**Guanine nucleotide-binding protein-like 3 (Gnl3) in Rattus norvegicus**

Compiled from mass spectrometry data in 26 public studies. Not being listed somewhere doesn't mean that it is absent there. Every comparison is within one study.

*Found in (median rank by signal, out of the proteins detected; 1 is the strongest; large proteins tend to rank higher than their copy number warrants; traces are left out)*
- heart primordium	no. 910 of 7200 (1 study)
- INS-1 832/13 cells	no. 680 of 3200 (1 study)
- primitive heart tube	no. 1300 of 7100 (1 study)
- bone marrow mesenchymal stromal cells	no. 1400 of 7300 (1 study)
- INS-1 cells	no. 1200 of 5000 (1 study)
- NR8383 cells	no. 1500 of 6000 (1 study)
- RCS cells	no. 1300 of 3400 (1 study)
- INS-1E cells	no. 3000 of 10000 (1 study)
- cardiomyocytes	no. 2200 of 5500 (1 study)
- cardiomyocyte-neuron co-culture	no. 1600 of 2500 (1 study)
- spleen	no. 1600 of 2600 (1 study)
- nucleus accumbens	no. 2200 of 4600 (1 study)
- thymus	no. 2200 of 3800 (1 study)
- oligodendrocyte precursor cells	no. 2200 of 3400 (1 study)
- atrial cardiomyocytes	no. 2600 of 4400 (1 study)
- testis	no. 2700 of 4200 (2 studies, 2000 to 3400)
- astrocytes	no. 2600 of 3700 (1 study)
- heart	no. 3500 of 6700 (1 study)
- cultured neuronal cells	no. 3800 of 6300 (1 study)
- liver	no. 3300 of 4900 (2 studies, 1800 to 4900)
- lung	no. 3500 of 5100 (3 studies, 1600 to 5400)
- kidney	no. 5000 of 7600 (2 studies, 4500 to 5500)

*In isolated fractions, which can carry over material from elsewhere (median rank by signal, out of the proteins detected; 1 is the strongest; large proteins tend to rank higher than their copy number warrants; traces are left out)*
- INS-1E cells, nucleus	no. 720 of 9300 (1 study)
- L6 myoblasts, membranes	no. 1100 of 6200 (1 study)

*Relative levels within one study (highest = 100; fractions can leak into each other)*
- fractions of INS-1E cells: nucleus 100, whole 10, membranes 6, cytoplasm 1

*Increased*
- neonatal rat ventricular myocytes in culture | Tbx18 transduction vs GFP transduction | 1.4x (n=5)

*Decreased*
- angiotumoroids of primary rat breast tumor cells co-cultured with adipose-derived microvascular fragments in low-attachment culture vs spheroids of rat adipose-derived microvascular fragments grown in low-attachment culture | angiotumoroid (tumor cells plus microvascular fragments) vs microvascular fragment spheroid | quantified only in MVF spheroid (n=4)
- membrane-enriched fraction of rat L6 myoblast cell line differentiated into myotubes | 3 days of differentiation vs undifferentiated myoblasts | 1.3x (n=3)
- membrane-enriched fraction of rat L6 myoblast cell line differentiated into myotubes | 7-day myotubes vs undifferentiated myoblasts | 1.4x (n=3)

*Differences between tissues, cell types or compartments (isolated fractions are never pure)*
- Rattus norvegicus INS-1E cells | cytoplasm vs total lysate | 8.9x lower (n=3)
- Rattus norvegicus INS-1E cells | membrane fraction vs total lysate | 1.9x lower (n=3)
- Rattus norvegicus INS-1E cells | nucleus vs total lysate | 9.5x higher (n=3)

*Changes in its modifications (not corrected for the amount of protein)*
- S468 phosphorylation (Q811S9): rat cardiac cells in an in vitro model of myocardial hypertrophy and fibrosis | myocardial hypertrophy and fibrosis model vs control | 1.8x lower (n=3)